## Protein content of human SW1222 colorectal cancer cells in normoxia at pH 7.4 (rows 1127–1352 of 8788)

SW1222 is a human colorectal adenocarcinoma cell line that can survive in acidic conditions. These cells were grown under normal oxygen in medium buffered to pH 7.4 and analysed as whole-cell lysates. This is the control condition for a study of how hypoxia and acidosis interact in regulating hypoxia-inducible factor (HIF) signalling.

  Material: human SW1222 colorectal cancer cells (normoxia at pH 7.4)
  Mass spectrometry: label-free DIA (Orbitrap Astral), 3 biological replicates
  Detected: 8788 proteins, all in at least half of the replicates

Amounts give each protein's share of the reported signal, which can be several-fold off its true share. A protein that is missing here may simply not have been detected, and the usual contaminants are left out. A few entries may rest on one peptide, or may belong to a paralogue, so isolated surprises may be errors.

{"gene": "SYNGR2", "accession": "O43760", "name": "Synaptogyrin-2", "share (ppm)": 120}
{"gene": "THEM6", "accession": "Q8WUY1", "name": "Protein THEM6", "share (ppm)": 120}
{"gene": "WRNIP1", "accession": "Q96S55", "name": "ATPase WRNIP1", "share (ppm)": 120}
{"gene": "PSME1", "accession": "Q06323", "name": "Proteasome activator complex subunit 1", "share (ppm)": 120}
{"gene": "NDUFB4", "accession": "O95168", "name": "NADH dehydrogenase [ubiquinone] 1 beta subcomplex subunit 4", "share (ppm)": 120}
{"gene": "SCAMP3", "accession": "O14828", "name": "Secretory carrier-associated membrane protein 3", "share (ppm)": 120}
{"gene": "OPA1", "accession": "O60313", "name": "Dynamin-like GTPase OPA1, mitochondrial", "share (ppm)": 120}
{"gene": "CCAR2", "accession": "Q8N163", "name": "Cell cycle and apoptosis regulator protein 2", "share (ppm)": 120}
{"gene": "IPO4", "accession": "Q8TEX9", "name": "Importin-4", "share (ppm)": 120}
{"gene": "ZNF706", "accession": "Q9Y5V0", "name": "Zinc finger protein 706", "share (ppm)": 120}
{"gene": "AKR1B10", "accession": "O60218", "name": "Aldo-keto reductase family 1 member B10", "share (ppm)": 120}
{"gene": "GNB1", "accession": "P62873", "name": "Guanine nucleotide-binding protein G(I)/G(S)/G(T) subunit beta-1", "share (ppm)": 120}
{"gene": "CHMP4A", "accession": "Q9BY43", "name": "Charged multivesicular body protein 4a", "share (ppm)": 120}
{"gene": "AKR1B1", "accession": "P15121", "name": "Aldo-keto reductase family 1 member B1", "share (ppm)": 120}
{"gene": "MTHFD2", "accession": "P13995", "name": "Bifunctional methylenetetrahydrofolate dehydrogenase/cyclohydrolase, mitochondrial", "share (ppm)": 120}
{"gene": "FAM50A", "accession": "Q14320", "name": "Protein FAM50A", "share (ppm)": 120}
{"gene": "PNPO", "accession": "Q9NVS9", "name": "Pyridoxine-5'-phosphate oxidase", "share (ppm)": 120}
{"gene": "PYCR2", "accession": "Q96C36", "name": "Pyrroline-5-carboxylate reductase 2", "share (ppm)": 120}
{"gene": "RHOC", "accession": "P08134", "name": "Rho-related GTP-binding protein RhoC", "share (ppm)": 120}
{"gene": "TXNL1", "accession": "O43396", "name": "Thioredoxin-like protein 1", "share (ppm)": 120}
{"gene": "CSDE1", "accession": "O75534", "name": "Cold shock domain-containing protein E1", "share (ppm)": 120}
{"gene": "MRPL13", "accession": "Q9BYD1", "name": "Large ribosomal subunit protein uL13m", "share (ppm)": 120}
{"gene": "WDR77", "accession": "Q9BQA1", "name": "Methylosome protein WDR77", "share (ppm)": 120}
{"gene": "WDR18", "accession": "Q9BV38", "name": "WD repeat-containing protein 18", "share (ppm)": 120}
{"gene": "DIABLO", "accession": "Q9NR28", "name": "Diablo IAP-binding mitochondrial protein", "share (ppm)": 120}
{"gene": "HCFC1", "accession": "P51610", "name": "Host cell factor 1", "share (ppm)": 120}
{"gene": "PQBP1", "accession": "O60828", "name": "Polyglutamine-binding protein 1", "share (ppm)": 120}
{"gene": "KGD4", "accession": "P82909", "name": "Alpha-ketoglutarate dehydrogenase component 4", "share (ppm)": 120}
{"gene": "GTF2F2", "accession": "P13984", "name": "General transcription factor IIF subunit 2", "share (ppm)": 120}
{"gene": "CHDH", "accession": "Q8NE62", "name": "Choline dehydrogenase, mitochondrial", "share (ppm)": 120}
{"gene": "PDCD5", "accession": "O14737", "name": "Programmed cell death protein 5", "share (ppm)": 120}
{"gene": "PLA2G15", "accession": "Q8NCC3", "name": "Lysosomal phospholipase A and acyltransferase", "share (ppm)": 120}
{"gene": "ADPGK", "accession": "Q9BRR6", "name": "ADP-dependent glucokinase", "share (ppm)": 120}
{"gene": "HACD3", "accession": "Q9P035", "name": "Very-long-chain (3R)-3-hydroxyacyl-CoA dehydratase 3", "share (ppm)": 120}
{"gene": "RALA", "accession": "P11233", "name": "Ras-related protein Ral-A", "share (ppm)": 120}
{"gene": "ERO1A", "accession": "Q96HE7", "name": "ERO1-like protein alpha", "share (ppm)": 120}
{"gene": "CBFB", "accession": "Q13951", "name": "Core-binding factor subunit beta", "share (ppm)": 110}
{"gene": "ABCF2", "accession": "Q9UG63", "name": "ATP-binding cassette sub-family F member 2", "share (ppm)": 110}
{"gene": "PSMG2", "accession": "Q969U7", "name": "Proteasome assembly chaperone 2", "share (ppm)": 110}
{"gene": "SRP54", "accession": "P61011", "name": "Signal recognition particle subunit SRP54", "share (ppm)": 110}
{"gene": "WARS1", "accession": "P23381", "name": "Tryptophan--tRNA ligase, cytoplasmic", "share (ppm)": 110}
{"gene": "PIGR", "accession": "P01833", "name": "Polymeric immunoglobulin receptor", "share (ppm)": 110}
{"gene": "UBE2N", "accession": "P61088", "name": "Ubiquitin-conjugating enzyme E2 N", "share (ppm)": 110}
{"gene": "CPNE1", "accession": "Q99829", "name": "Copine-1", "share (ppm)": 110}
{"gene": "CDH17", "accession": "Q12864", "name": "Cadherin-17", "share (ppm)": 110}
{"gene": "CISD1", "accession": "Q9NZ45", "name": "CDGSH iron-sulfur domain-containing protein 1", "share (ppm)": 110}
{"gene": "SGTA", "accession": "O43765", "name": "Small glutamine-rich tetratricopeptide repeat-containing protein alpha", "share (ppm)": 110}
{"gene": "SYAP1", "accession": "Q96A49", "name": "Synapse-associated protein 1", "share (ppm)": 110}
{"gene": "MBNL1", "accession": "Q9NR56", "name": "Muscleblind-like protein 1", "share (ppm)": 110}
{"gene": "YTHDF3", "accession": "Q7Z739", "name": "YTH domain-containing family protein 3", "share (ppm)": 110}
{"gene": "NDUFS1", "accession": "P28331", "name": "NADH-ubiquinone oxidoreductase 75 kDa subunit, mitochondrial", "share (ppm)": 110}
{"gene": "ITGA2", "accession": "P17301", "name": "Integrin alpha-2", "share (ppm)": 110}
{"gene": "DKC1", "accession": "O60832", "name": "H/ACA ribonucleoprotein complex subunit DKC1", "share (ppm)": 110}
{"gene": "CD2BP2", "accession": "O95400", "name": "CD2 antigen cytoplasmic tail-binding protein 2", "share (ppm)": 110}
{"gene": "PAM16", "accession": "Q9Y3D7", "name": "Mitochondrial import inner membrane translocase subunit TIM16", "share (ppm)": 110}
{"gene": "NUP50", "accession": "Q9UKX7", "name": "Nuclear pore complex protein Nup50", "share (ppm)": 110}
{"gene": "SEPTIN7", "accession": "Q16181", "name": "Septin-7", "share (ppm)": 110}
{"gene": "ELOVL1", "accession": "Q9BW60", "name": "Very long chain fatty acid elongase 1", "share (ppm)": 110}
{"gene": "NPLOC4", "accession": "Q8TAT6", "name": "Nuclear protein localization protein 4 homolog", "share (ppm)": 110}
{"gene": "SHTN1", "accession": "A0MZ66", "name": "Shootin-1", "share (ppm)": 110}
{"gene": "MRPL43", "accession": "Q8N983", "name": "Large ribosomal subunit protein mL43", "share (ppm)": 110}
{"gene": "SEC31A", "accession": "O94979", "name": "Protein transport protein Sec31A", "share (ppm)": 110}
{"gene": "CTSZ", "accession": "Q9UBR2", "name": "Cathepsin Z", "share (ppm)": 110}
{"gene": "TTLL12", "accession": "Q14166", "name": "Tubulin--tyrosine ligase-like protein 12", "share (ppm)": 110}
{"gene": "ZC3HAV1", "accession": "Q7Z2W4", "name": "Zinc finger CCCH-type antiviral protein 1", "share (ppm)": 110}
{"gene": "MRPL11", "accession": "Q9Y3B7", "name": "Large ribosomal subunit protein uL11m", "share (ppm)": 110}
{"gene": "NDUFV1", "accession": "P49821", "name": "NADH dehydrogenase [ubiquinone] flavoprotein 1, mitochondrial", "share (ppm)": 110}
{"gene": "HPDL", "accession": "Q96IR7", "name": "4-hydroxyphenylpyruvate dioxygenase-like protein", "share (ppm)": 110}
{"gene": "SLC25A10", "accession": "Q9UBX3", "name": "Mitochondrial dicarboxylate carrier", "share (ppm)": 110}
{"gene": "GOLT1B", "accession": "Q9Y3E0", "name": "Vesicle transport protein GOT1B", "share (ppm)": 110}
{"gene": "EIF4G2", "accession": "P78344", "name": "Eukaryotic translation initiation factor 4 gamma 2", "share (ppm)": 110}
{"gene": "BRCA2", "accession": "P51587", "name": "Breast cancer type 2 susceptibility protein", "share (ppm)": 110}
{"gene": "ARCN1", "accession": "P48444", "name": "Coatomer subunit delta", "share (ppm)": 110}
{"gene": "FDXR", "accession": "P22570", "name": "NADPH:adrenodoxin oxidoreductase, mitochondrial", "share (ppm)": 110}
{"gene": "CTBP2", "accession": "P56545", "name": "C-terminal-binding protein 2", "share (ppm)": 110}
{"gene": "GDF15", "accession": "Q99988", "name": "Growth/differentiation factor 15", "share (ppm)": 110}
{"gene": "ASNS", "accession": "P08243", "name": "Asparagine synthetase [glutamine-hydrolyzing]", "share (ppm)": 110}
{"gene": "USP10", "accession": "Q14694", "name": "Ubiquitin carboxyl-terminal hydrolase 10", "share (ppm)": 110}
{"gene": "CNDP2", "accession": "Q96KP4", "name": "Cytosolic non-specific dipeptidase", "share (ppm)": 110}
{"gene": "SLC7A5", "accession": "Q01650", "name": "Large neutral amino acids transporter small subunit 1", "share (ppm)": 110}
{"gene": "CLN6", "accession": "Q9NWW5", "name": "Ceroid-lipofuscinosis neuronal protein 6", "share (ppm)": 110}
{"gene": "MAD2L1", "accession": "Q13257", "name": "Mitotic spindle assembly checkpoint protein MAD2A", "share (ppm)": 110}
{"gene": "SUMO1", "accession": "P63165", "name": "Small ubiquitin-related modifier 1", "share (ppm)": 110}
{"gene": "LSM2", "accession": "Q9Y333", "name": "U6 snRNA-associated Sm-like protein LSm2", "share (ppm)": 110}
{"gene": "BRD4", "accession": "O60885", "name": "Bromodomain-containing protein 4", "share (ppm)": 110}
{"gene": "PRPS2", "accession": "P11908", "name": "Ribose-phosphate pyrophosphokinase 2", "share (ppm)": 110}
{"gene": "PSMD12", "accession": "O00232", "name": "26S proteasome non-ATPase regulatory subunit 12", "share (ppm)": 110}
{"gene": "BUD31", "accession": "P41223", "name": "Protein BUD31 homolog", "share (ppm)": 110}
{"gene": "OSGEP", "accession": "Q9NPF4", "name": "tRNA N6-adenosine threonylcarbamoyltransferase", "share (ppm)": 110}
{"gene": "MGST2", "accession": "Q99735", "name": "Microsomal glutathione S-transferase 2", "share (ppm)": 110}
{"gene": "RAB35", "accession": "Q15286", "name": "Ras-related protein Rab-35", "share (ppm)": 110}
{"gene": "HUWE1", "accession": "Q7Z6Z7", "name": "E3 ubiquitin-protein ligase HUWE1", "share (ppm)": 110}
{"gene": "CAST", "accession": "P20810", "name": "Calpastatin", "share (ppm)": 110}
{"gene": "ALDH4A1", "accession": "P30038", "name": "Delta-1-pyrroline-5-carboxylate dehydrogenase, mitochondrial", "share (ppm)": 110}
{"gene": "EML4", "accession": "Q9HC35", "name": "Echinoderm microtubule-associated protein-like 4", "share (ppm)": 110}
{"gene": "RTRAF", "accession": "Q9Y224", "name": "RNA transcription, translation and transport factor protein", "share (ppm)": 110}
{"gene": "ARPC5L", "accession": "Q9BPX5", "name": "Actin-related protein 2/3 complex subunit 5-like protein", "share (ppm)": 110}
{"gene": "CLPP", "accession": "Q16740", "name": "ATP-dependent Clp protease proteolytic subunit, mitochondrial", "share (ppm)": 110}
{"gene": "PTCD3", "accession": "Q96EY7", "name": "Small ribosomal subunit protein mS39", "share (ppm)": 110}
{"gene": "YARS1", "accession": "P54577", "name": "Tyrosine--tRNA ligase, cytoplasmic", "share (ppm)": 110}
{"gene": "PGP", "accession": "A6NDG6", "name": "Glycerol-3-phosphate phosphatase", "share (ppm)": 110}
{"gene": "PSMD13", "accession": "Q9UNM6", "name": "26S proteasome non-ATPase regulatory subunit 13", "share (ppm)": 110}
{"gene": "AP2M1", "accession": "Q96CW1", "name": "AP-2 complex subunit mu", "share (ppm)": 110}
{"gene": "CDK11B", "accession": "P21127", "name": "Cyclin-dependent kinase 11B", "share (ppm)": 110}
{"gene": "UFD1", "accession": "Q92890", "name": "Ubiquitin recognition factor in ER-associated degradation protein 1", "share (ppm)": 110}
{"gene": "RAC1", "accession": "P63000", "name": "Ras-related C3 botulinum toxin substrate 1", "share (ppm)": 110}
{"gene": "MISP3", "accession": "Q96FF7", "name": "Uncharacterized protein MISP3", "share (ppm)": 110}
{"gene": "WDR12", "accession": "Q9GZL7", "name": "Ribosome biogenesis protein WDR12", "share (ppm)": 110}
{"gene": "TIPRL", "accession": "O75663", "name": "TIP41-like protein", "share (ppm)": 110}
{"gene": "LAMTOR1", "accession": "Q6IAA8", "name": "Ragulator complex protein LAMTOR1", "share (ppm)": 110}
{"gene": "LLGL1", "accession": "Q15334", "name": "Lethal(2) giant larvae protein homolog 1", "share (ppm)": 110}
{"gene": "LYAR", "accession": "Q9NX58", "name": "Cell growth-regulating nucleolar protein", "share (ppm)": 110}
{"gene": "U2SURP", "accession": "O15042", "name": "U2 snRNP-associated SURP motif-containing protein", "share (ppm)": 110}
{"gene": "HLA-A", "accession": "P04439", "name": "HLA class I histocompatibility antigen, A alpha chain", "share (ppm)": 110}
{"gene": "HERC1", "accession": "Q15751", "name": "Probable E3 ubiquitin-protein ligase HERC1", "share (ppm)": 110}
{"gene": "DNMT1", "accession": "P26358", "name": "DNA (cytosine-5)-methyltransferase 1", "share (ppm)": 110}
{"gene": "RRBP1", "accession": "Q9P2E9", "name": "Ribosome-binding protein 1", "share (ppm)": 110}
{"gene": "FKBP2", "accession": "P26885", "name": "Peptidyl-prolyl cis-trans isomerase FKBP2", "share (ppm)": 110}
{"gene": "UCHL3", "accession": "P15374", "name": "Ubiquitin carboxyl-terminal hydrolase isozyme L3", "share (ppm)": 110}
{"gene": "TTI1", "accession": "O43156", "name": "TELO2-interacting protein 1 homolog", "share (ppm)": 110}
{"gene": "EIF5B", "accession": "O60841", "name": "Eukaryotic translation initiation factor 5B", "share (ppm)": 110}
{"gene": "MBD2", "accession": "Q9UBB5", "name": "Methyl-CpG-binding domain protein 2", "share (ppm)": 110}
{"gene": "MRPL47", "accession": "Q9HD33", "name": "Large ribosomal subunit protein uL29m", "share (ppm)": 110}
{"gene": "PKP3", "accession": "Q9Y446", "name": "Plakophilin-3", "share (ppm)": 110}
{"gene": "UBE2L3", "accession": "P68036", "name": "Ubiquitin-conjugating enzyme E2 L3", "share (ppm)": 100}
{"gene": "IDH3B", "accession": "O43837", "name": "Isocitrate dehydrogenase [NAD] subunit beta, mitochondrial", "share (ppm)": 100}
{"gene": "TMEM214", "accession": "Q6NUQ4", "name": "Transmembrane protein 214", "share (ppm)": 100}
{"gene": "ARL8B", "accession": "Q9NVJ2", "name": "ADP-ribosylation factor-like protein 8B", "share (ppm)": 100}
{"gene": "HIBCH", "accession": "Q6NVY1", "name": "3-hydroxyisobutyryl-CoA hydrolase, mitochondrial", "share (ppm)": 100}
{"gene": "SDF4", "accession": "Q9BRK5", "name": "45 kDa calcium-binding protein", "share (ppm)": 100}
{"gene": "ACSL3", "accession": "O95573", "name": "Fatty acid CoA ligase Acsl3", "share (ppm)": 100}
{"gene": "PGLS", "accession": "O95336", "name": "6-phosphogluconolactonase", "share (ppm)": 100}
{"gene": "YTHDF2", "accession": "Q9Y5A9", "name": "YTH domain-containing family protein 2", "share (ppm)": 100}
{"gene": "CMAS", "accession": "Q8NFW8", "name": "N-acylneuraminate cytidylyltransferase", "share (ppm)": 100}
{"gene": "MRPL4", "accession": "Q9BYD3", "name": "Large ribosomal subunit protein uL4m", "share (ppm)": 100}
{"gene": "LAMC1", "accession": "P11047", "name": "Laminin subunit gamma-1", "share (ppm)": 100}
{"gene": "HSD17B12", "accession": "Q53GQ0", "name": "Very-long-chain 3-oxoacyl-CoA reductase", "share (ppm)": 100}
{"gene": "MRPL22", "accession": "Q9NWU5", "name": "Large ribosomal subunit protein uL22m", "share (ppm)": 100}
{"gene": "UCK1", "accession": "Q9HA47", "name": "Uridine-cytidine kinase 1", "share (ppm)": 100}
{"gene": "DDX6", "accession": "P26196", "name": "Probable ATP-dependent RNA helicase DDX6", "share (ppm)": 100}
{"gene": "TJP2", "accession": "Q9UDY2", "name": "Tight junction protein 2", "share (ppm)": 100}
{"gene": "ALDH16A1", "accession": "Q8IZ83", "name": "Aldehyde dehydrogenase family 16 member A1", "share (ppm)": 100}
{"gene": "SIN3A", "accession": "Q96ST3", "name": "Paired amphipathic helix protein Sin3a", "share (ppm)": 100}
{"gene": "HGS", "accession": "O14964", "name": "Hepatocyte growth factor-regulated tyrosine kinase substrate", "share (ppm)": 100}
{"gene": "DOHH", "accession": "Q9BU89", "name": "Deoxyhypusine hydroxylase", "share (ppm)": 100}
{"gene": "NUFIP2", "accession": "Q7Z417", "name": "FMR1-interacting protein NUFIP2", "share (ppm)": 100}
{"gene": "MRPL15", "accession": "Q9P015", "name": "Large ribosomal subunit protein uL15m", "share (ppm)": 100}
{"gene": "MRPL2", "accession": "Q5T653", "name": "Large ribosomal subunit protein uL2m", "share (ppm)": 100}
{"gene": "PYGB", "accession": "P11216", "name": "Glycogen phosphorylase, brain form", "share (ppm)": 100}
{"gene": "NIF3L1", "accession": "Q9GZT8", "name": "NIF3-like protein 1", "share (ppm)": 100}
{"gene": "COX5A", "accession": "P20674", "name": "Cytochrome c oxidase subunit 5A, mitochondrial", "share (ppm)": 100}
{"gene": "GIGYF2", "accession": "Q6Y7W6", "name": "GRB10-interacting GYF protein 2", "share (ppm)": 100}
{"gene": "EIF3F", "accession": "O00303", "name": "Eukaryotic translation initiation factor 3 subunit F", "share (ppm)": 100}
{"gene": "COPB2", "accession": "P35606", "name": "Coatomer subunit beta'", "share (ppm)": 100}
{"gene": "ACADVL", "accession": "P49748", "name": "Very long-chain specific acyl-CoA dehydrogenase, mitochondrial", "share (ppm)": 100}
{"gene": "AHCYL1", "accession": "O43865", "name": "S-adenosylhomocysteine hydrolase-like protein 1", "share (ppm)": 100}
{"gene": "ERGIC3", "accession": "Q9Y282", "name": "Endoplasmic reticulum-Golgi intermediate compartment protein 3", "share (ppm)": 100}
{"gene": "HK2", "accession": "P52789", "name": "Hexokinase-2", "share (ppm)": 100}
{"gene": "RIDA", "accession": "P52758", "name": "2-iminobutanoate/2-iminopropanoate deaminase", "share (ppm)": 100}
{"gene": "EIF2B1", "accession": "Q14232", "name": "Translation initiation factor eIF2B subunit alpha", "share (ppm)": 100}
{"gene": "SCFD1", "accession": "Q8WVM8", "name": "Sec1 family domain-containing protein 1", "share (ppm)": 100}
{"gene": "AGPS", "accession": "O00116", "name": "Alkyldihydroxyacetonephosphate synthase, peroxisomal", "share (ppm)": 100}
{"gene": "SUPT6H", "accession": "Q7KZ85", "name": "Transcription elongation factor SPT6", "share (ppm)": 100}
{"gene": "VPS26A", "accession": "O75436", "name": "Vacuolar protein sorting-associated protein 26A", "share (ppm)": 100}
{"gene": "THYN1", "accession": "Q9P016", "name": "Thymocyte nuclear protein 1", "share (ppm)": 100}
{"gene": "DDX47", "accession": "Q9H0S4", "name": "Probable ATP-dependent RNA helicase DDX47", "share (ppm)": 100}
{"gene": "BOP1", "accession": "Q14137", "name": "Ribosome biogenesis protein BOP1", "share (ppm)": 100}
{"gene": "HARS2", "accession": "P49590", "name": "Histidine--tRNA ligase, mitochondrial", "share (ppm)": 100}
{"gene": "AP1M2", "accession": "Q9Y6Q5", "name": "AP-1 complex subunit mu-2", "share (ppm)": 100}
{"gene": "PSMD6", "accession": "Q15008", "name": "26S proteasome non-ATPase regulatory subunit 6", "share (ppm)": 100}
{"gene": "PRRC2B", "accession": "Q5JSZ5", "name": "Protein PRRC2B", "share (ppm)": 100}
{"gene": "STAU1", "accession": "O95793", "name": "Double-stranded RNA-binding protein Staufen homolog 1", "share (ppm)": 100}
{"gene": "GPSM2", "accession": "P81274", "name": "G-protein-signaling modulator 2", "share (ppm)": 100}
{"gene": "NUP214", "accession": "P35658", "name": "Nuclear pore complex protein Nup214", "share (ppm)": 100}
{"gene": "STT3A", "accession": "P46977", "name": "Dolichyl-diphosphooligosaccharide--protein glycosyltransferase subunit STT3A", "share (ppm)": 100}
{"gene": "TMT1A", "accession": "Q9H8H3", "name": "Thiol S-methyltransferase TMT1A", "share (ppm)": 100}
{"gene": "POLR2E", "accession": "P19388", "name": "DNA-directed RNA polymerases I, II, and III subunit RPABC1", "share (ppm)": 100}
{"gene": "RACGAP1", "accession": "Q9H0H5", "name": "Rac GTPase-activating protein 1", "share (ppm)": 100}
{"gene": "PPME1", "accession": "Q9Y570", "name": "Protein phosphatase methylesterase 1", "share (ppm)": 100}
{"gene": "BAX", "accession": "Q07812", "name": "Apoptosis regulator BAX", "share (ppm)": 100}
{"gene": "PAFAH1B1", "accession": "P43034", "name": "Platelet-activating factor acetylhydrolase IB subunit beta", "share (ppm)": 99}
{"gene": "SEC24C", "accession": "P53992", "name": "Protein transport protein Sec24C", "share (ppm)": 99}
{"gene": "CC2D1A", "accession": "Q6P1N0", "name": "Coiled-coil and C2 domain-containing protein 1A", "share (ppm)": 99}
{"gene": "CAPNS1", "accession": "P04632", "name": "Calpain small subunit 1", "share (ppm)": 99}
{"gene": "LUC7L", "accession": "Q9NQ29", "name": "Putative RNA-binding protein Luc7-like 1", "share (ppm)": 99}
{"gene": "COG6", "accession": "Q9Y2V7", "name": "Conserved oligomeric Golgi complex subunit 6", "share (ppm)": 99}
{"gene": "WDR5", "accession": "P61964", "name": "WD repeat-containing protein 5", "share (ppm)": 99}
{"gene": "DENND4C", "accession": "Q5VZ89", "name": "DENN domain-containing protein 4C", "share (ppm)": 99}
{"gene": "MPC2", "accession": "O95563", "name": "Mitochondrial pyruvate carrier 2", "share (ppm)": 99}
{"gene": "S100A11", "accession": "P31949", "name": "Protein S100-A11", "share (ppm)": 99}
{"gene": "EIF3L", "accession": "Q9Y262", "name": "Eukaryotic translation initiation factor 3 subunit L", "share (ppm)": 99}
{"gene": "CELF2", "accession": "O95319", "name": "CUGBP Elav-like family member 2", "share (ppm)": 98}
{"gene": "RRP1B", "accession": "Q14684", "name": "Ribosomal RNA processing protein 1 homolog B", "share (ppm)": 98}
{"gene": "FIP1L1", "accession": "Q6UN15", "name": "Pre-mRNA 3'-end-processing factor FIP1", "share (ppm)": 98}
{"gene": "LSM12", "accession": "Q3MHD2", "name": "Protein LSM12", "share (ppm)": 98}
{"gene": "GNL3", "accession": "Q9BVP2", "name": "Guanine nucleotide-binding protein-like 3", "share (ppm)": 98}
{"gene": "SURF4", "accession": "O15260", "name": "Surfeit locus protein 4", "share (ppm)": 98}
{"gene": "MRPL14", "accession": "Q6P1L8", "name": "Large ribosomal subunit protein uL14m", "share (ppm)": 98}
{"gene": "GHITM", "accession": "Q9H3K2", "name": "Growth hormone-inducible transmembrane protein", "share (ppm)": 97}
{"gene": "PNPT1", "accession": "Q8TCS8", "name": "Polyribonucleotide nucleotidyltransferase 1, mitochondrial", "share (ppm)": 97}
{"gene": "SMNDC1", "accession": "O75940", "name": "Survival of motor neuron-related-splicing factor 30", "share (ppm)": 97}
{"gene": "RAVER1", "accession": "Q8IY67", "name": "Ribonucleoprotein PTB-binding 1", "share (ppm)": 97}
{"gene": "HK1", "accession": "P19367", "name": "Hexokinase-1", "share (ppm)": 97}
{"gene": "NAXE", "accession": "Q8NCW5", "name": "NAD(P)H-hydrate epimerase", "share (ppm)": 97}
{"gene": "PPP1R13L", "accession": "Q8WUF5", "name": "RelA-associated inhibitor", "share (ppm)": 96}
{"gene": "SRPRB", "accession": "Q9Y5M8", "name": "Signal recognition particle receptor subunit beta", "share (ppm)": 96}
{"gene": "CARM1", "accession": "Q86X55", "name": "Histone-arginine methyltransferase CARM1", "share (ppm)": 96}
{"gene": "NDUFS3", "accession": "O75489", "name": "NADH dehydrogenase [ubiquinone] iron-sulfur protein 3, mitochondrial", "share (ppm)": 96}
{"gene": "PDCD6", "accession": "O75340", "name": "Programmed cell death protein 6", "share (ppm)": 96}
{"gene": "FAM120A", "accession": "Q9NZB2", "name": "Constitutive coactivator of PPAR-gamma-like protein 1", "share (ppm)": 96}
{"gene": "RBM17", "accession": "Q96I25", "name": "Splicing factor 45", "share (ppm)": 96}
{"gene": "HSPA4L", "accession": "O95757", "name": "Heat shock 70 kDa protein 4L", "share (ppm)": 96}
{"gene": "SRPRA", "accession": "P08240", "name": "Signal recognition particle receptor subunit alpha", "share (ppm)": 96}
{"gene": "MAPK1", "accession": "P28482", "name": "Mitogen-activated protein kinase 1", "share (ppm)": 95}
{"gene": "SEPTIN11", "accession": "Q9NVA2", "name": "Septin-11", "share (ppm)": 95}
{"gene": "ADK", "accession": "P55263", "name": "Adenosine kinase", "share (ppm)": 95}
{"gene": "MAT2B", "accession": "Q9NZL9", "name": "Methionine adenosyltransferase 2 subunit beta", "share (ppm)": 95}
{"gene": "PPM1B", "accession": "O75688", "name": "Protein phosphatase 1B", "share (ppm)": 95}
{"gene": "AP1B1", "accession": "Q10567", "name": "AP-1 complex subunit beta-1", "share (ppm)": 95}
{"gene": "AIMP1", "accession": "Q12904", "name": "Aminoacyl tRNA synthase complex-interacting multifunctional protein 1", "share (ppm)": 95}
{"gene": "TIAL1", "accession": "Q01085", "name": "Nucleolysin TIAR", "share (ppm)": 95}
{"gene": "NIPSNAP1", "accession": "Q9BPW8", "name": "Protein NipSnap homolog 1", "share (ppm)": 94}
{"gene": "SUCLG1", "accession": "P53597", "name": "Succinate--CoA ligase [ADP/GDP-forming] subunit alpha, mitochondrial", "share (ppm)": 94}
{"gene": "TRIP6", "accession": "Q15654", "name": "Thyroid receptor-interacting protein 6", "share (ppm)": 94}
{"gene": "PRRC2C", "accession": "Q9Y520", "name": "Protein PRRC2C", "share (ppm)": 94}
{"gene": "FLII", "accession": "Q13045", "name": "Protein flightless-1 homolog", "share (ppm)": 94}